== ITGB2 (Integrin beta), Canis lupus [Q9TU04] ==

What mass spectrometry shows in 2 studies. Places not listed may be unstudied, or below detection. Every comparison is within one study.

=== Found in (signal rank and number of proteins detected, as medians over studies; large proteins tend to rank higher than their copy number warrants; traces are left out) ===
mammary tumor | #1100 of 2000 (1 study)

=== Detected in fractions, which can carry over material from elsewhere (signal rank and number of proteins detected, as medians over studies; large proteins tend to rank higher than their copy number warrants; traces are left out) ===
cerebrospinal fluid, extracellular vesicles | #360 of 1300 (1 study)

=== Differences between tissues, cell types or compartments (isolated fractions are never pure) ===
pooled cerebrospinal fluid from dogs | SEC fraction 3 (EV-enriched) vs intact CSF | 20x higher (n=3)
pooled cerebrospinal fluid from dogs | SEC fraction 3 vs SEC fraction 4 | 2.9x higher (n=3)
pooled cerebrospinal fluid from dogs | SEC fraction 3 vs SEC fraction 5 | 5.1x higher (n=3)